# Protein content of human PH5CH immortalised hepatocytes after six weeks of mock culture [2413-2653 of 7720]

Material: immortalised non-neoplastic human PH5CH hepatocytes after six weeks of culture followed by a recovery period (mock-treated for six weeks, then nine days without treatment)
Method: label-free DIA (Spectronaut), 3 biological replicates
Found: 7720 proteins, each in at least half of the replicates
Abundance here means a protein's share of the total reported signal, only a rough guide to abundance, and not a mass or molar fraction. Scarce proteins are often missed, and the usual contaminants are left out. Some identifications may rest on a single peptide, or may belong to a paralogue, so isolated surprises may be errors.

gene	accession	name	share (ppm)	seen_in
POLR2L	P62875	DNA-directed RNA polymerases I, II, and III subunit RPABC5	36	3/3
APOO	Q9BUR5	MICOS complex subunit MIC26	36	3/3
SRFBP1	Q8NEF9	Serum response factor-binding protein 1	36	3/3
CREG2	Q8IUH2	Protein CREG2	36	3/3
BCAT1	P54687	Branched-chain-amino-acid aminotransferase, cytosolic	36	3/3
SAR1B	Q9Y6B6	Small COPII coat GTPase SAR1B	36	3/3
DIP2B	Q9P265	Disco-interacting protein 2 homolog B	36	3/3
MRPL21	Q7Z2W9	Large ribosomal subunit protein bL21m	36	3/3
DPP9	Q86TI2	Dipeptidyl peptidase 9	36	3/3
DHX36	Q9H2U1	ATP-dependent DNA/RNA helicase DHX36	36	3/3
RCL1	Q9Y2P8	RNA 3'-terminal phosphate cyclase-like protein	36	3/3
URGCP	Q8TCY9	Up-regulator of cell proliferation	36	3/3
AAAS	Q9NRG9	Aladin	36	3/3
VPS16	Q9H269	Vacuolar protein sorting-associated protein 16 homolog	36	3/3
RDH11	Q8TC12	Retinol dehydrogenase 11	36	3/3
TEX264	Q9Y6I9	Testis-expressed protein 264	36	3/3
SMCHD1	A6NHR9	Structural maintenance of chromosomes flexible hinge domain-containing protein 1	36	3/3
RFC1	P35251	Replication factor C subunit 1	36	3/3
EIF2B4	Q9UI10	Translation initiation factor eIF2B subunit delta	36	3/3
ALG5	Q9Y673	Dolichyl-phosphate beta-glucosyltransferase	36	3/3
SORBS3	O60504	Vinexin	36	3/3
DHPS	P49366	Deoxyhypusine synthase	36	3/3
UBXN4	Q92575	UBX domain-containing protein 4	36	3/3
CHAMP1	Q96JM3	Chromosome alignment-maintaining phosphoprotein 1	36	3/3
NDUFB9	Q9Y6M9	NADH dehydrogenase [ubiquinone] 1 beta subcomplex subunit 9	36	3/3
GNL2	Q13823	Nucleolar GTP-binding protein 2	36	3/3
TXNRD1	Q16881	Thioredoxin reductase 1, cytoplasmic	36	3/3
NAPA	P54920	Alpha-soluble NSF attachment protein	36	3/3
SLC4A1AP	Q9BWU0	Kanadaptin	36	3/3
PNPO	Q9NVS9	Pyridoxine-5'-phosphate oxidase	36	3/3
ATP6V0A1	Q93050	V-type proton ATPase 116 kDa subunit a 1	36	3/3
MCMBP	Q9BTE3	Mini-chromosome maintenance complex-binding protein	36	3/3
TMEM209	Q96SK2	Transmembrane protein 209	36	3/3
RBM27	Q9P2N5	RNA-binding protein 27	36	3/3
YIPF4	Q9BSR8	Protein YIPF4	36	3/3
UBE2A	P49459	Ubiquitin-conjugating enzyme E2 A	36	3/3
HS2ST1	Q7LGA3	Heparan sulfate 2-O-sulfotransferase 1	36	3/3
L1TD1	Q5T7N2	LINE-1 type transposase domain-containing protein 1	36	3/3
ABCD3	P28288	ATP-binding cassette sub-family D member 3	36	3/3
HDHD5	Q9BXW7	Haloacid dehalogenase-like hydrolase domain-containing 5	36	3/3
PPP2R1B	P30154	Serine/threonine-protein phosphatase 2A 65 kDa regulatory subunit A beta isoform	36	3/3
MSRA	Q9UJ68	Mitochondrial peptide methionine sulfoxide reductase	36	3/3
VCPIP1	Q96JH7	Deubiquitinating protein VCPIP1	36	3/3
GMNN	O75496	Geminin	35	3/3
PTGIS	Q16647	Prostacyclin synthase	35	3/3
EPS15L1	Q9UBC2	Epidermal growth factor receptor substrate 15-like 1	35	3/3
TOP2B	Q02880	DNA topoisomerase 2-beta	35	3/3
HTATIP2	Q9BUP3	Protein HTATIP2	35	3/3
DHX29	Q7Z478	ATP-dependent RNA helicase DHX29	35	3/3
TMED1	Q13445	Transmembrane emp24 domain-containing protein 1	35	3/3
MYCBP	Q99417	c-Myc-binding protein	35	3/3
PRKAG1	P54619	5'-AMP-activated protein kinase subunit gamma-1	35	3/3
CHMP7	Q8WUX9	Charged multivesicular body protein 7	35	3/3
POU6F1	Q14863	POU domain, class 6, transcription factor 1	35	3/3
CDK4	P11802	Cyclin-dependent kinase 4	35	3/3
VAMP2	P63027	Vesicle-associated membrane protein 2	35	3/3
ANAPC1	Q9H1A4	Anaphase-promoting complex subunit 1	35	3/3
MRPL18	Q9H0U6	Large ribosomal subunit protein uL18m	35	3/3
CFAP54	Q96N23	Cilia- and flagella-associated protein 54	35	2/3
STK10	O94804	Serine/threonine-protein kinase 10	35	3/3
SDCBP2	Q9H190	Syntenin-2	35	3/3
AGL	P35573	Glycogen debranching enzyme	35	3/3
LAD1	O00515	Ladinin-1	35	3/3
MYO18A	Q92614	Unconventional myosin-XVIIIa	35	3/3
RAB5C	P51148	Ras-related protein Rab-5C	35	3/3
UFL1	O94874	E3 UFM1-protein ligase 1	35	3/3
MAX	P61244	Protein max	35	3/3
PPP3R1	P63098	Calcineurin subunit B type 1	35	3/3
UTRN	P46939	Utrophin	35	3/3
GTF2B	Q00403	Transcription initiation factor IIB	35	3/3
COPS5	Q92905	COP9 signalosome complex subunit 5	35	3/3
PKP4	Q99569	Plakophilin-4	35	3/3
NDUFAF3	Q9BU61	NADH dehydrogenase [ubiquinone] 1 alpha subcomplex assembly factor 3	35	3/3
ADD3	Q9UEY8	Gamma-adducin	35	3/3
ALDH16A1	Q8IZ83	Aldehyde dehydrogenase family 16 member A1	35	3/3
ARMC6	Q6NXE6	Armadillo repeat-containing protein 6	35	3/3
KIFBP	Q96EK5	KIF-binding protein	35	3/3
TST	Q16762	Thiosulfate sulfurtransferase	35	3/3
JPT1	Q9UK76	Jupiter microtubule associated homolog 1	35	3/3
NIF3L1	Q9GZT8	NIF3-like protein 1	35	3/3
UBE3C	Q15386	Ubiquitin-protein ligase E3C	35	3/3
DNAJC10	Q8IXB1	DnaJ homolog subfamily C member 10	35	3/3
ROCK1	Q13464	Rho-associated protein kinase 1	35	3/3
SNRPB2	P08579	U2 small nuclear ribonucleoprotein B''	35	3/3
CHORDC1	Q9UHD1	Cysteine and histidine-rich domain-containing protein 1	35	3/3
GPKOW	Q92917	G-patch domain and KOW motifs-containing protein	35	3/3
SCARB1	Q8WTV0	Scavenger receptor class B member 1	35	3/3
THUMPD3	Q9BV44	tRNA (guanine(6)-N(2))-methyltransferase THUMP3	35	3/3
NOL10	Q9BSC4	Nucleolar protein 10	35	3/3
PPP4C	P60510	Serine/threonine-protein phosphatase 4 catalytic subunit	35	3/3
PKN2	Q16513	Serine/threonine-protein kinase N2	35	3/3
RIPK1	Q13546	Receptor-interacting serine/threonine-protein kinase 1	35	3/3
TMEM214	Q6NUQ4	Transmembrane protein 214	35	3/3
MLF2	Q15773	Myeloid leukemia factor 2	35	3/3
MED1	Q15648	Mediator of RNA polymerase II transcription subunit 1	35	3/3
MARK2	Q7KZI7	Serine/threonine-protein kinase MARK2	35	3/3
CHCHD2	Q9Y6H1	Coiled-coil-helix-coiled-coil-helix domain-containing protein 2	35	3/3
BNIP1	Q12981	Vesicle transport protein SEC20	35	3/3
SMU1	Q2TAY7	WD40 repeat-containing protein SMU1	35	3/3
PRPF31	Q8WWY3	U4/U6 small nuclear ribonucleoprotein Prp31	35	3/3
ME1	P48163	NADP-dependent malic enzyme	35	3/3
DAGLB	Q8NCG7	Diacylglycerol lipase-beta	34	3/3
PPP5C	P53041	Serine/threonine-protein phosphatase 5	34	3/3
PPWD1	Q96BP3	Peptidylprolyl isomerase domain and WD repeat-containing protein 1	34	3/3
UFC1	Q9Y3C8	Ubiquitin-fold modifier-conjugating enzyme 1	34	3/3
NUDT9	Q9BW91	ADP-ribose pyrophosphatase, mitochondrial	34	3/3
IGLL5	B9A064	Immunoglobulin lambda-like polypeptide 5	34	3/3
UBR5	O95071	E3 ubiquitin-protein ligase UBR5	34	3/3
TP53BP2	Q13625	Apoptosis-stimulating of p53 protein 2	34	3/3
HAGH	Q16775	Hydroxyacylglutathione hydrolase, mitochondrial	34	3/3
GINS2	Q9Y248	DNA replication complex GINS protein PSF2	34	3/3
TNPO3	Q9Y5L0	Transportin-3	34	3/3
NDUFA10	O95299	NADH dehydrogenase [ubiquinone] 1 alpha subcomplex subunit 10, mitochondrial	34	3/3
PRAF2	O60831	PRA1 family protein 2	34	3/3
MTMR6	Q9Y217	Phosphatidylinositol-3,5-bisphosphate 3-phosphatase MTMR6	34	3/3
KIRREL3-AS3	Q8N7Y1	Putative uncharacterized protein KIRREL3-AS3	34	2/3
HOOK3	Q86VS8	Protein Hook homolog 3	34	3/3
PDCL	Q13371	Phosducin-like protein	34	3/3
CCDC25	Q86WR0	Coiled-coil domain-containing protein 25	34	3/3
SIN3A	Q96ST3	Paired amphipathic helix protein Sin3a	34	3/3
PRKCA	P17252	Protein kinase C alpha type	34	3/3
ALG1	Q9BT22	Chitobiosyldiphosphodolichol beta-mannosyltransferase	34	3/3
GAA	P10253	Lysosomal alpha-glucosidase	34	3/3
EXOC7	Q9UPT5	Exocyst complex component 7	34	3/3
GTF2H2	Q13888	General transcription factor IIH subunit 2	34	3/3
MRPL24	Q96A35	Large ribosomal subunit protein uL24m	34	3/3
POLR2G	P62487	DNA-directed RNA polymerase II subunit RPB7	34	3/3
OSGEP	Q9NPF4	tRNA N6-adenosine threonylcarbamoyltransferase	34	3/3
RRP1	P56182	Ribosomal RNA processing protein 1 homolog A	34	3/3
PRIM1	P49642	DNA primase small subunit	34	3/3
SGPL1	O95470	Sphingosine-1-phosphate lyase 1	34	3/3
PTPN23	Q9H3S7	Tyrosine-protein phosphatase non-receptor type 23	34	3/3
RBM4	Q9BWF3	RNA-binding protein 4	34	3/3
ZNHIT2	Q9UHR6	Zinc finger HIT domain-containing protein 2	34	3/3
POLR1E	Q9GZS1	DNA-directed RNA polymerase I subunit RPA49	34	3/3
CSNK2A2	P19784	Casein kinase II subunit alpha'	34	3/3
C2CD5	Q86YS7	C2 domain-containing protein 5	34	3/3
TRAPPC1	Q9Y5R8	Trafficking protein particle complex subunit 1	34	3/3
WASHC3	Q9Y3C0	WASH complex subunit 3	34	3/3
MRPL44	Q9H9J2	Large ribosomal subunit protein mL44	34	3/3
LSM14A	Q8ND56	Protein LSM14 homolog A	34	3/3
TMEM184C	Q9NVA4	Transmembrane protein 184C	34	3/3
PITPNA	Q00169	Phosphatidylinositol transfer protein alpha isoform	34	3/3
CHMP3	Q9Y3E7	Charged multivesicular body protein 3	34	3/3
TRIO	O75962	Triple functional domain protein	34	3/3
SLC38A2	Q96QD8	Sodium-coupled neutral amino acid symporter 2	34	3/3
SCAMP1	O15126	Secretory carrier-associated membrane protein 1	34	3/3
PRPSAP1	Q14558	Phosphoribosyl pyrophosphate synthase-associated protein 1	34	3/3
MRPL40	Q9NQ50	Large ribosomal subunit protein mL40	34	3/3
TIMM22	Q9Y584	Mitochondrial import inner membrane translocase subunit Tim22	34	3/3
SFXN2	Q96NB2	Sideroflexin-2	34	2/3
ATP2B1	P20020	Plasma membrane calcium-transporting ATPase 1	34	3/3
RPAP3	Q9H6T3	RNA polymerase II-associated protein 3	34	3/3
LRCH1	Q9Y2L9	Leucine-rich repeat and calponin homology domain-containing protein 1	33	3/3
TMA7	Q9Y2S6	Translation machinery-associated protein 7	33	3/3
EIF2D	P41214	Eukaryotic translation initiation factor 2D	33	3/3
MRPL20	Q9BYC9	Large ribosomal subunit protein bL20m	33	3/3
GRK2	P25098	Beta-adrenergic receptor kinase 1	33	3/3
COMMD2	Q86X83	COMM domain-containing protein 2	33	3/3
UBE2Q1	Q7Z7E8	Ubiquitin-conjugating enzyme E2 Q1	33	3/3
CRNKL1	Q9BZJ0	Crooked neck-like protein 1	33	3/3
HACL1	Q9UJ83	2-hydroxyacyl-CoA lyase 1	33	3/3
RPL7L1	Q6DKI1	Ribosomal protein uL30-like	33	3/3
TBCC	Q15814	Tubulin-specific chaperone C	33	3/3
VPS33A	Q96AX1	Vacuolar protein sorting-associated protein 33A	33	3/3
OXA1L	Q15070	Mitochondrial inner membrane protein OXA1L	33	3/3
LSM14B	Q9BX40	Protein LSM14 homolog B	33	3/3
SPNS1	Q9H2V7	Protein spinster homolog 1	33	3/3
NAE1	Q13564	NEDD8-activating enzyme E1 regulatory subunit	33	3/3
TMEM260	Q9NX78	Protein O-mannosyl-transferase TMEM260	33	3/3
JUN	P05412	Transcription factor Jun	33	3/3
NIPSNAP1	Q9BPW8	Protein NipSnap homolog 1	33	3/3
MRPL10	Q7Z7H8	Large ribosomal subunit protein uL10m	33	3/3
PREB	Q9HCU5	Guanine nucleotide-exchange factor SEC12	33	3/3
RAB32	Q13637	Ras-related protein Rab-32	33	3/3
LRPAP1	P30533	Alpha-2-macroglobulin receptor-associated protein	33	3/3
WDR3	Q9UNX4	WD repeat-containing protein 3	33	3/3
GTF3C1	Q12789	General transcription factor 3C polypeptide 1	33	3/3
UBAC2	Q8NBM4	Ubiquitin-associated domain-containing protein 2	33	3/3
SEC61A2	Q9H9S3	Protein transport protein Sec61 subunit alpha isoform 2	33	3/3
CDKN2AIP	Q9NXV6	CDKN2A-interacting protein	33	3/3
HDAC2	Q92769	Histone deacetylase 2	33	3/3
CZIB	Q9NWV4	CXXC motif containing zinc binding protein	33	3/3
FN1	P02751	Fibronectin	33	3/3
HAX1	O00165	HCLS1-associated protein X-1	33	3/3
CLIC4	Q9Y696	Chloride intracellular channel protein 4	33	3/3
EXOSC7	Q15024	Exosome complex component RRP42	33	3/3
VAMP7	P51809	Vesicle-associated membrane protein 7	33	3/3
CD59	P13987	CD59 glycoprotein	33	3/3
SPCS2	Q15005	Signal peptidase complex subunit 2	33	3/3
KDM3B	Q7LBC6	Lysine-specific demethylase 3B	33	3/3
ZFYVE16	Q7Z3T8	Zinc finger FYVE domain-containing protein 16	33	3/3
CUSTOS	Q96C57	Protein CUSTOS	33	3/3
SNAP23	O00161	Synaptosomal-associated protein 23	33	3/3
RACGAP1	Q9H0H5	Rac GTPase-activating protein 1	33	3/3
WARS1	P23381	Tryptophan--tRNA ligase, cytoplasmic	33	3/3
FAM120C	Q9NX05	Constitutive coactivator of PPAR-gamma-like protein 2	33	3/3
CCDC22	O60826	Coiled-coil domain-containing protein 22	33	3/3
AARS2	Q5JTZ9	Alanine--tRNA ligase, mitochondrial	33	3/3
ARK2N	Q96B23	Protein ARK2N	33	3/3
SERPINB1	P30740	Leukocyte elastase inhibitor	33	3/3
GOLGA2	Q08379	Golgin subfamily A member 2	33	3/3
IBA57	Q5T440	Iron-sulfur cluster assembly factor IBA57, mitochondrial	33	3/3
LMCD1	Q9NZU5	LIM and cysteine-rich domains protein 1	33	3/3
NOP53	Q9NZM5	Ribosome biogenesis protein NOP53	33	3/3
CDC6	Q99741	Cell division control protein 6 homolog	33	3/3
NPLOC4	Q8TAT6	Nuclear protein localization protein 4 homolog	33	3/3
RMDN1	Q96DB5	Regulator of microtubule dynamics protein 1	33	3/3
IDI1	Q13907	Isopentenyl-diphosphate Delta-isomerase 1	33	3/3
PDXP	Q96GD0	Chronophin	33	3/3
AEBP2	Q6ZN18	Zinc finger protein AEBP2	33	3/3
MEPCE	Q7L2J0	7SK snRNA methylphosphate capping enzyme	33	3/3
POSTN	Q15063	Periostin	32	3/3
POGZ	Q7Z3K3	Pogo transposable element with ZNF domain	32	3/3
NEK9	Q8TD19	Serine/threonine-protein kinase Nek9	32	3/3
SRSF10	O75494	Serine/arginine-rich splicing factor 10	32	3/3
GALNT7	Q86SF2	N-acetylgalactosaminyltransferase 7	32	3/3
MEAF6	Q9HAF1	Chromatin modification-related protein MEAF6	32	3/3
ERAP1	Q9NZ08	Endoplasmic reticulum aminopeptidase 1	32	3/3
ISOC1	Q96CN7	Isochorismatase domain-containing protein 1	32	3/3
TK1	P04183	Thymidine kinase, cytosolic	32	3/3
SPR	P35270	Sepiapterin reductase	32	3/3
NCAPD3	P42695	Condensin-2 complex subunit D3	32	3/3
CTNNB1	P35222	Catenin beta-1	32	3/3
UBE3A	Q05086	Ubiquitin-protein ligase E3A	32	3/3
IL18	Q14116	Interleukin-18	32	3/3
ARFIP2	P53365	Arfaptin-2	32	3/3
DCAF13	Q9NV06	DDB1- and CUL4-associated factor 13	32	3/3
OTUD6B	Q8N6M0	Deubiquitinase OTUD6B	32	3/3
EIPR1	Q53HC9	EARP and GARP complex-interacting protein 1	32	3/3
SPECC1L	Q69YQ0	Cytospin-A	32	3/3
CDK9	P50750	Cyclin-dependent kinase 9	32	3/3
SERPINE2	P07093	Glia-derived nexin	32	3/3
RAB11FIP1	Q6WKZ4	Rab11 family-interacting protein 1	32	3/3
SLC25A32	Q9H2D1	Solute carrier family 25 member 32	32	3/3
FERMT1	Q9BQL6	Fermitin family homolog 1	32	3/3
OAS3	Q9Y6K5	2'-5'-oligoadenylate synthase 3	32	3/3
RBM7	Q9Y580	RNA-binding protein 7	32	3/3
PPP1R11	O60927	E3 ubiquitin-protein ligase PPP1R11	32	3/3
MED16	Q9Y2X0	Mediator of RNA polymerase II transcription subunit 16	32	3/3
INTS11	Q5TA45	Integrator complex subunit 11	32	3/3